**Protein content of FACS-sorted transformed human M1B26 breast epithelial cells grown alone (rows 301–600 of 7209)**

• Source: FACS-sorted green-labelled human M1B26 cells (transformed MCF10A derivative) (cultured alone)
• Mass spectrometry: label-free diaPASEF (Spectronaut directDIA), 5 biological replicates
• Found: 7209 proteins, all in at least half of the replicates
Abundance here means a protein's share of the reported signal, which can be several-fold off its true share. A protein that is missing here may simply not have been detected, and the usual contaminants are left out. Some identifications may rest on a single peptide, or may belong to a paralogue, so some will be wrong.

| Rank | Gene | Protein | Amount (ppm) |
| --- | --- | --- | --- |
| 301 | EPRS1 | Bifunctional glutamate/proline--tRNA ligase | 640 |
| 302 | ACADVL | Very long-chain specific acyl-CoA dehydrogenase, mitochondrial | 640 |
| 303 | HDGF | Hepatoma-derived growth factor | 640 |
| 304 | PDIA4 | Protein disulfide-isomerase A4 | 640 |
| 305 | DLAT | Dihydrolipoyllysine-residue acetyltransferase component of pyruvate dehydrogenase complex, mitochondrial | 640 |
| 306 | RSL1D1 | Ribosomal L1 domain-containing protein 1 | 640 |
| 307 | HNRNPH1 | Heterogeneous nuclear ribonucleoprotein H | 640 |
| 308 | ACAT2 | Acetyl-CoA acetyltransferase, cytosolic | 640 |
| 309 | TOP1MT | DNA topoisomerase I, mitochondrial | 630 |
| 310 | RAB1A | Ras-related protein Rab-1A | 630 |
| 311 | ATP5F1C | ATP synthase F(1) complex subunit gamma, mitochondrial | 630 |
| 312 | SNRPB | Small nuclear ribonucleoprotein-associated proteins B and B' | 630 |
| 313 | AKR1B1 | Aldo-keto reductase family 1 member B1 | 630 |
| 314 | PSMD14 | 26S proteasome non-ATPase regulatory subunit 14 | 630 |
| 315 | HNRNPH3 | Heterogeneous nuclear ribonucleoprotein H3 | 620 |
| 316 | SLC22A8 | Organic anion transporter 3 | 620 |
| 317 | SRSF6 | Serine/arginine-rich splicing factor 6 | 620 |
| 318 | ANP32B | Acidic leucine-rich nuclear phosphoprotein 32 family member B | 620 |
| 319 | FUS | RNA-binding protein FUS | 620 |
| 320 | CSE1L | Exportin-2 | 610 |
| 321 | SOD1 | Superoxide dismutase [Cu-Zn] | 610 |
| 322 | ACTBL2 | Beta-actin-like protein 2 | 610 |
| 323 | FABP5 | Fatty acid-binding protein 5 | 610 |
| 324 | RPL6 | Large ribosomal subunit protein eL6 | 610 |
| 325 | TRIM28 | Transcription intermediary factor 1-beta | 610 |
| 326 | SND1 | Staphylococcal nuclease domain-containing protein 1 | 610 |
| 327 | STMN1 | Stathmin | 600 |
| 328 | ATP5MG | ATP synthase F(0) complex subunit g, mitochondrial | 600 |
| 329 | GANAB | Neutral alpha-glucosidase AB | 600 |
| 330 | EIF3E | Eukaryotic translation initiation factor 3 subunit E | 600 |
| 331 | RPL38 | Large ribosomal subunit protein eL38 | 600 |
| 332 | KPNB1 | Importin subunit beta-1 | 590 |
| 333 | LGALS1 | Galectin-1 | 590 |
| 334 | PTMS | Parathymosin | 590 |
| 335 | DDB1 | DNA damage-binding protein 1 | 590 |
| 336 | PSMC5 | 26S proteasome regulatory subunit 8 | 580 |
| 337 | LTA4H | Leukotriene A-4 hydrolase | 580 |
| 338 | MAPK1 | Mitogen-activated protein kinase 1 | 580 |
| 339 | SNRPA | U1 small nuclear ribonucleoprotein A | 570 |
| 340 | PFKP | ATP-dependent 6-phosphofructokinase, platelet type | 570 |
| 341 | SSBP1 | Single-stranded DNA-binding protein, mitochondrial | 570 |
| 342 | SSB | Lupus La protein | 570 |
| 343 | ANP32A | Acidic leucine-rich nuclear phosphoprotein 32 family member A | 570 |
| 344 | MAP2K7 | Dual specificity mitogen-activated protein kinase kinase 7 | 570 |
| 345 | DDOST | Dolichyl-diphosphooligosaccharide--protein glycosyltransferase 48 kDa subunit | 570 |
| 346 | EIF6 | Eukaryotic translation initiation factor 6 | 570 |
| 347 | HK1 | Hexokinase-1 | 570 |
| 348 | PRMT1 | Protein arginine N-methyltransferase 1 | 570 |
| 349 | RPL29 | Large ribosomal subunit protein eL29 | 570 |
| 350 | EIF2S3 | Eukaryotic translation initiation factor 2 subunit 3 | 560 |
| 351 | MGST1 | Microsomal glutathione S-transferase 1 | 560 |
| 352 | MACF1 | Microtubule-actin cross-linking factor 1, isoforms 1/2/3/4/5 | 560 |
| 353 | RPN2 | Dolichyl-diphosphooligosaccharide--protein glycosyltransferase subunit 2 | 560 |
| 354 | SEC61A1 | Protein transport protein Sec61 subunit alpha isoform 1 | 550 |
| 355 | SNRPD2 | Small nuclear ribonucleoprotein Sm D2 | 550 |
| 356 | ESD | S-formylglutathione hydrolase | 550 |
| 357 | ETFB | Electron transfer flavoprotein subunit beta | 550 |
| 358 | PABPC4 | Polyadenylate-binding protein 4 | 550 |
| 359 | PDHB | Pyruvate dehydrogenase E1 component subunit beta, mitochondrial | 550 |
| 360 | VCL | Vinculin | 540 |
| 361 | ACSL4 | Long-chain-fatty-acid--CoA ligase 4 | 540 |
| 362 | PTMA | Prothymosin alpha | 540 |
| 363 | RNPEP | Aminopeptidase B | 540 |
| 364 | SQOR | Sulfide:quinone oxidoreductase, mitochondrial | 540 |
| 365 | FUBP1 | Far upstream element-binding protein 1 | 540 |
| 366 | MYL12B/MYL12A | Myosin regulatory light chain 12B | 540 |
| 367 | COTL1 | Coactosin-like protein | 540 |
| 368 | DHCR7 | 7-dehydrocholesterol reductase | 540 |
| 369 | WDR1 | WD repeat-containing protein 1 | 540 |
| 370 | CAP1 | Adenylyl cyclase-associated protein 1 | 530 |
| 371 | PCNA | Proliferating cell nuclear antigen | 530 |
| 372 | IARS2 | Isoleucine--tRNA ligase, mitochondrial | 530 |
| 373 | PSMA3 | Proteasome subunit alpha type-3 | 530 |
| 374 | PRDX3 | Thioredoxin-dependent peroxide reductase, mitochondrial | 530 |
| 375 | GLUD1 | Glutamate dehydrogenase 1, mitochondrial | 530 |
| 376 | PUF60 | Poly(U)-binding-splicing factor PUF60 | 520 |
| 377 | G6PD | Glucose-6-phosphate 1-dehydrogenase | 520 |
| 378 | PDHA1 | Pyruvate dehydrogenase E1 component subunit alpha, somatic form, mitochondrial | 520 |
| 379 | PRKDC | DNA-dependent protein kinase catalytic subunit | 520 |
| 380 | LARS1 | Leucine--tRNA ligase, cytoplasmic | 520 |
| 381 | UBE2V1 | Ubiquitin-conjugating enzyme E2 variant 1 | 520 |
| 382 | CAPNS1 | Calpain small subunit 1 | 510 |
| 383 | ECH1 | Delta(3,5)-Delta(2,4)-dienoyl-CoA isomerase, mitochondrial | 510 |
| 384 | PLIN3 | Perilipin-3 | 510 |
| 385 | CAPZB | F-actin-capping protein subunit beta | 510 |
| 386 | RARS1 | Arginine--tRNA ligase, cytoplasmic | 510 |
| 387 | DECR1 | 2,4-dienoyl-CoA reductase [(3E)-enoyl-CoA-producing], mitochondrial | 510 |
| 388 | PRPF19 | Pre-mRNA-processing factor 19 | 500 |
| 389 | GNB2 | Guanine nucleotide-binding protein G(I)/G(S)/G(T) subunit beta-2 | 500 |
| 390 | NACA | Nascent polypeptide-associated complex subunit alpha, muscle-specific form | 500 |
| 391 | CKAP4 | Cytoskeleton-associated protein 4 | 500 |
| 392 | DHX15 | ATP-dependent RNA helicase DHX15 | 490 |
| 393 | DYNC1H1 | Cytoplasmic dynein 1 heavy chain 1 | 490 |
| 394 | SYNCRIP | Heterogeneous nuclear ribonucleoprotein Q | 490 |
| 395 | HARS1 | Histidine--tRNA ligase, cytoplasmic | 490 |
| 396 | SARNP | SAP domain-containing ribonucleoprotein | 480 |
| 397 | ETF1 | Eukaryotic peptide chain release factor subunit 1 | 480 |
| 398 | ILF3 | Interleukin enhancer-binding factor 3 | 480 |
| 399 | IDH1 | Isocitrate dehydrogenase [NADP] cytoplasmic | 480 |
| 400 | PSMB2 | Proteasome subunit beta type-2 | 480 |
| 401 | SF3B2 | Splicing factor 3B subunit 2 | 480 |
| 402 | MGST2 | Microsomal glutathione S-transferase 2 | 480 |
| 403 | ATP2A2 | Sarcoplasmic/endoplasmic reticulum calcium ATPase 2 | 480 |
| 404 | APEH | Acylamino-acid-releasing enzyme | 470 |
| 405 | RPS17 | Small ribosomal subunit protein eS17 | 470 |
| 406 | PSMA6 | Proteasome subunit alpha type-6 | 470 |
| 407 | GOT1 | Aspartate aminotransferase, cytoplasmic | 470 |
| 408 | NUDC | Nuclear migration protein nudC | 470 |
| 409 | ATIC | Bifunctional purine biosynthesis protein ATIC | 470 |
| 410 | CAPZA2 | F-actin-capping protein subunit alpha-2 | 470 |
| 411 | PSMC1 | 26S proteasome regulatory subunit 4 | 470 |
| 412 | HSPH1 | Heat shock protein 105 kDa | 470 |
| 413 | PSMD13 | 26S proteasome non-ATPase regulatory subunit 13 | 470 |
| 414 | PSMB6 | Proteasome subunit beta type-6 | 470 |
| 415 | GPX1 | Glutathione peroxidase 1 | 470 |
| 416 | PHGDH | D-3-phosphoglycerate dehydrogenase | 460 |
| 417 | SRM | Spermidine synthase | 460 |
| 418 | ARPC4 | Actin-related protein 2/3 complex subunit 4 | 460 |
| 419 | ERGIC1 | Endoplasmic reticulum-Golgi intermediate compartment protein 1 | 460 |
| 420 | EIF4H | Eukaryotic translation initiation factor 4H | 460 |
| 421 | YARS1 | Tyrosine--tRNA ligase, cytoplasmic | 460 |
| 422 | TMED9 | Transmembrane emp24 domain-containing protein 9 | 450 |
| 423 | AK3 | GTP:AMP phosphotransferase AK3, mitochondrial | 450 |
| 424 | LMNB2 | Lamin-B2 | 450 |
| 425 | IQGAP1 | Ras GTPase-activating-like protein IQGAP1 | 450 |
| 426 | ASS1 | Argininosuccinate synthase | 450 |
| 427 | ADH5 | Alcohol dehydrogenase class-3 | 450 |
| 428 | ILF2 | Interleukin enhancer-binding factor 2 | 450 |
| 429 | ACTR2 | Actin-related protein 2 | 440 |
| 430 | ACADM | Medium-chain specific acyl-CoA dehydrogenase, mitochondrial | 440 |
| 431 | ETFA | Electron transfer flavoprotein subunit alpha, mitochondrial | 440 |
| 432 | YBX3 | Y-box-binding protein 3 | 440 |
| 433 | UQCRC2 | Cytochrome b-c1 complex subunit 2, mitochondrial | 440 |
| 434 | SF3B3 | Splicing factor 3B subunit 3 | 440 |
| 435 | NOP56 | Nucleolar protein 56 | 440 |
| 436 | PLP2 | Proteolipid protein 2 | 430 |
| 437 | EIF3B | Eukaryotic translation initiation factor 3 subunit B | 430 |
| 438 | RPL4 | Large ribosomal subunit protein uL4 | 430 |
| 439 | TOP1 | DNA topoisomerase 1 | 430 |
| 440 | EPHX1 | Epoxide hydrolase 1 | 430 |
| 441 | PRMT5 | Protein arginine N-methyltransferase 5 | 430 |
| 442 | CAND1 | Cullin-associated NEDD8-dissociated protein 1 | 430 |
| 443 | TMPO | Lamina-associated polypeptide 2, isoforms beta/gamma | 430 |
| 444 | AARS1 | Alanine--tRNA ligase, cytoplasmic | 430 |
| 445 | RPL19 | Large ribosomal subunit protein eL19 | 420 |
| 446 | SAP18 | Histone deacetylase complex subunit SAP18 | 420 |
| 447 | UBE2L3 | Ubiquitin-conjugating enzyme E2 L3 | 420 |
| 448 | PSMB1 | Proteasome subunit beta type-1 | 420 |
| 449 | VDAC3 | Non-selective voltage-gated ion channel VDAC3 | 420 |
| 450 | PSMD4 | 26S proteasome non-ATPase regulatory subunit 4 | 420 |
| 451 | MYBBP1A | Myb-binding protein 1A | 420 |
| 452 | RBM14 | RNA-binding protein 14 | 420 |
| 453 | TARS1 | Threonine--tRNA ligase 1, cytoplasmic | 420 |
| 454 | PSME1 | Proteasome activator complex subunit 1 | 420 |
| 455 | COX5B | Cytochrome c oxidase subunit 5B, mitochondrial | 420 |
| 456 | ALDH3A2 | Aldehyde dehydrogenase family 3 member A2 | 420 |
| 457 | ALDH7A1 | Alpha-aminoadipic semialdehyde dehydrogenase | 410 |
| 458 | RANBP1 | Ran-specific GTPase-activating protein | 410 |
| 459 | AHSA1 | Activator of 90 kDa heat shock protein ATPase homolog 1 | 410 |
| 460 | EFHD2 | EF-hand domain-containing protein D2 | 410 |
| 461 | STT3A | Dolichyl-diphosphooligosaccharide--protein glycosyltransferase subunit STT3A | 410 |
| 462 | ELAVL1 | ELAV-like protein 1 | 410 |
| 463 | CAPN2 | Calpain-2 catalytic subunit | 410 |
| 464 | PSMD3 | 26S proteasome non-ATPase regulatory subunit 3 | 410 |
| 465 | SNU13 | NHP2-like protein 1 | 410 |
| 466 | RPL18A | Large ribosomal subunit protein eL20 | 410 |
| 467 | PDCD6IP | Programmed cell death 6-interacting protein | 410 |
| 468 | ADSS2 | Adenylosuccinate synthetase isozyme 2 | 400 |
| 469 | RBM8A | RNA-binding protein 8A | 400 |
| 470 | LARP1 | La-related protein 1 | 400 |
| 471 | RPL32 | Large ribosomal subunit protein eL32 | 400 |
| 472 | SRSF3 | Serine/arginine-rich splicing factor 3 | 400 |
| 473 | NARS1 | Asparagine--tRNA ligase, cytoplasmic | 400 |
| 474 | H2AC21 | Histone H2A type 2-B | 400 |
| 475 | BCAP31 | B-cell receptor-associated protein 31 | 400 |
| 476 | CTTN | Src substrate cortactin | 400 |
| 477 | API5 | Apoptosis inhibitor 5 | 400 |
| 478 | ABCE1 | ATP-binding cassette sub-family E member 1 | 400 |
| 479 | EIF3A | Eukaryotic translation initiation factor 3 subunit A | 400 |
| 480 | ALYREF | THO complex subunit 4 | 390 |
| 481 | CKMT1A | Creatine kinase U-type, mitochondrial | 390 |
| 482 | YWHAQ | 14-3-3 protein theta | 390 |
| 483 | TPT1 | Translationally-controlled tumor protein | 390 |
| 484 | PSMD11 | 26S proteasome non-ATPase regulatory subunit 11 | 390 |
| 485 | ACTN1 | Alpha-actinin-1 | 390 |
| 486 | DHCR24 | Delta(24)-sterol reductase | 390 |
| 487 | MAP4 | Microtubule-associated protein 4 | 390 |
| 488 | CASZ1 | Zinc finger protein castor homolog 1 | 390 |
| 489 | KPNA2 | Importin subunit alpha-1 | 390 |
| 490 | PSMA2 | Proteasome subunit alpha type-2 | 390 |
| 491 | TSSC4 | U5 small nuclear ribonucleoprotein TSSC4 | 390 |
| 492 | RPS28 | Small ribosomal subunit protein eS28 | 390 |
| 493 | PRPH | Peripherin | 390 |
| 494 | NAXE | NAD(P)H-hydrate epimerase | 390 |
| 495 | GLOD4 | Glyoxalase domain-containing protein 4 | 390 |
| 496 | ANXA3 | Annexin A3 | 390 |
| 497 | SNRNP70 | U1 small nuclear ribonucleoprotein 70 kDa | 390 |
| 498 | MCM7 | DNA replication licensing factor MCM7 | 390 |
| 499 | CYP4F2 | Cytochrome P450 4F2 | 380 |
| 500 | EBP | 3-beta-hydroxysteroid-Delta(8),Delta(7)-isomerase | 380 |
| 501 | RAB6A | Ras-related protein Rab-6A | 380 |
| 502 | ITGA3 | Integrin alpha-3 | 380 |
| 503 | MT2A | Metallothionein-2 | 380 |
| 504 | RBBP4 | Histone-binding protein RBBP4 | 380 |
| 505 | HMGA1 | High mobility group protein HMG-I/HMG-Y | 380 |
| 506 | PSMA4 | Proteasome subunit alpha type-4 | 380 |
| 507 | PPA2 | Inorganic pyrophosphatase 2, mitochondrial | 380 |
| 508 | UBE2M | NEDD8-conjugating enzyme Ubc12 | 380 |
| 509 | BZW1 | eIF5-mimic protein 2 | 380 |
| 510 | PRDX4 | Peroxiredoxin-4 | 380 |
| 511 | UBE2D3 | Ubiquitin-conjugating enzyme E2 D3 | 380 |
| 512 | CNDP2 | Cytosolic non-specific dipeptidase | 380 |
| 513 | ACTR3 | Actin-related protein 3 | 380 |
| 514 | SEPTIN9 | Septin-9 | 370 |
| 515 | CYB5R3 | NADH-cytochrome b5 reductase 3 | 370 |
| 516 | CALU | Calumenin | 370 |
| 517 | IMMT | MICOS complex subunit MIC60 | 370 |
| 518 | LGALS3 | Galectin-3 | 370 |
| 519 | DDX39B | Spliceosome RNA helicase DDX39B | 370 |
| 520 | PSMD2 | 26S proteasome non-ATPase regulatory subunit 2 | 370 |
| 521 | SSR1 | Translocon-associated protein subunit alpha | 370 |
| 522 | RPL36A | Large ribosomal subunit protein eL42 | 370 |
| 523 | GFUS | GDP-L-fucose synthase | 360 |
| 524 | OCIAD1 | OCIA domain-containing protein 1 | 360 |
| 525 | DDX1 | ATP-dependent RNA helicase DDX1 | 360 |
| 526 | APEX1 | DNA repair nuclease/redox regulator APEX1 | 360 |
| 527 | POLD1 | DNA polymerase delta catalytic subunit | 360 |
| 528 | COPB2 | Coatomer subunit beta' | 360 |
| 529 | TXNDC5 | Thioredoxin domain-containing protein 5 | 360 |
| 530 | NPEPPS | Puromycin-sensitive aminopeptidase | 360 |
| 531 | PSAT1 | Phosphoserine aminotransferase | 360 |
| 532 | NAA15 | N-alpha-acetyltransferase 15, NatA auxiliary subunit | 360 |
| 533 | PSMA5 | Proteasome subunit alpha type-5 | 360 |
| 534 | SF3B1 | Splicing factor 3B subunit 1 | 360 |
| 535 | KARS1 | Lysine--tRNA ligase | 360 |
| 536 | EIF5B | Eukaryotic translation initiation factor 5B | 360 |
| 537 | VARS1 | Valine--tRNA ligase | 350 |
| 538 | ARCN1 | Coatomer subunit delta | 350 |
| 539 | KHDRBS1 | KH domain-containing, RNA-binding, signal transduction-associated protein 1 | 350 |
| 540 | SAFB2 | Scaffold attachment factor B2 | 350 |
| 541 | RAB2A | Ras-related protein Rab-2A | 350 |
| 542 | LBR | Delta(14)-sterol reductase LBR | 350 |
| 543 | RPL39/RPL39P5 | Large ribosomal subunit protein eL39 | 350 |
| 544 | PGM1 | Phosphoglucomutase-1 | 350 |
| 545 | GNL3 | Guanine nucleotide-binding protein-like 3 | 350 |
| 546 | JUP | Junction plakoglobin | 350 |
| 547 | DLST | Dihydrolipoyllysine-residue succinyltransferase component of 2-oxoglutarate dehydrogenase complex, mitochondrial | 350 |
| 548 | PPCS | Phosphopantothenate--cysteine ligase | 350 |
| 549 | ATP1B3 | Sodium/potassium-transporting ATPase subunit beta-3 | 350 |
| 550 | COPA | Coatomer subunit alpha | 350 |
| 551 | ACO2 | Aconitate hydratase, mitochondrial | 350 |
| 552 | MAT2A | S-adenosylmethionine synthase isoform type-2 | 350 |
| 553 | VAT1 | Synaptic vesicle membrane protein VAT-1 homolog | 350 |
| 554 | SUCLG1 | Succinate--CoA ligase [ADP/GDP-forming] subunit alpha, mitochondrial | 350 |
| 555 | NDUFS1 | NADH-ubiquinone oxidoreductase 75 kDa subunit, mitochondrial | 350 |
| 556 | ATP5F1E/ATP5F1EP2 | ATP synthase F(1) complex subunit epsilon, mitochondrial | 350 |
| 557 | GRHPR | Glyoxylate reductase/hydroxypyruvate reductase | 350 |
| 558 | GCN1 | Stalled ribosome sensor GCN1 | 340 |
| 559 | ACSL3 | Fatty acid CoA ligase Acsl3 | 340 |
| 560 | G3BP1 | Ras GTPase-activating protein-binding protein 1 | 340 |
| 561 | WDR77 | Methylosome protein WDR77 | 340 |
| 562 | PPP2R1A | Serine/threonine-protein phosphatase 2A 65 kDa regulatory subunit A alpha isoform | 340 |
| 563 | GLO1 | Lactoylglutathione lyase | 340 |
| 564 | ECHS1 | Enoyl-CoA hydratase, mitochondrial | 340 |
| 565 | IDH3A | Isocitrate dehydrogenase [NAD] subunit alpha, mitochondrial | 340 |
| 566 | TFAM | Transcription factor A, mitochondrial | 340 |
| 567 | CORO1C | Coronin-1C | 340 |
| 568 | SDHA | Succinate dehydrogenase [ubiquinone] flavoprotein subunit, mitochondrial | 330 |
| 569 | RPL9 | Large ribosomal subunit protein uL6 | 330 |
| 570 | PCMT1 | Protein-L-isoaspartate(D-aspartate) O-methyltransferase | 330 |
| 571 | ACACA | Acetyl-CoA carboxylase 1 | 330 |
| 572 | BUB3 | Mitotic checkpoint protein BUB3 | 330 |
| 573 | CTSB | Cathepsin B | 330 |
| 574 | UBE2I | SUMO-conjugating enzyme UBC9 | 330 |
| 575 | TPM4 | Tropomyosin alpha-4 chain | 330 |
| 576 | TUBA4A | Tubulin alpha-4A chain | 330 |
| 577 | U2AF1 | Splicing factor U2AF 35 kDa subunit | 330 |
| 578 | BAZ1A | Bromodomain adjacent to zinc finger domain protein 1A | 330 |
| 579 | PSMB4 | Proteasome subunit beta type-4 | 330 |
| 580 | EIF4B | Eukaryotic translation initiation factor 4B | 330 |
| 581 | SNRPA1 | U2 small nuclear ribonucleoprotein A' | 330 |
| 582 | ATP5F1D | ATP synthase F(1) complex subunit delta, mitochondrial | 330 |
| 583 | YWHAH | 14-3-3 protein eta | 320 |
| 584 | AK1 | Adenylate kinase isoenzyme 1 | 320 |
| 585 | CPNE3 | Copine-3 | 320 |
| 586 | CLPX | ATP-dependent clpX-like chaperone, mitochondrial | 320 |
| 587 | GMPS | GMP synthase [glutamine-hydrolyzing] | 320 |
| 588 | PSMB3 | Proteasome subunit beta type-3 | 320 |
| 589 | COPB1 | Coatomer subunit beta | 320 |
| 590 | USP14 | Ubiquitin carboxyl-terminal hydrolase 14 | 320 |
| 591 | NASP | Nuclear autoantigenic sperm protein | 320 |
| 592 | RCC2 | Protein RCC2 | 320 |
| 593 | CTNNA1 | Catenin alpha-1 | 320 |
| 594 | EIF4G1 | Eukaryotic translation initiation factor 4 gamma 1 | 320 |
| 595 | EIF3H | Eukaryotic translation initiation factor 3 subunit H | 320 |
| 596 | SSRP1 | FACT complex subunit SSRP1 | 320 |
| 597 | FKBP3 | Peptidyl-prolyl cis-trans isomerase FKBP3 | 320 |
| 598 | CPNE1 | Copine-1 | 320 |
| 599 | PSMC6 | 26S proteasome regulatory subunit 10B | 310 |
| 600 | PSMC4 | 26S proteasome regulatory subunit 6B | 310 |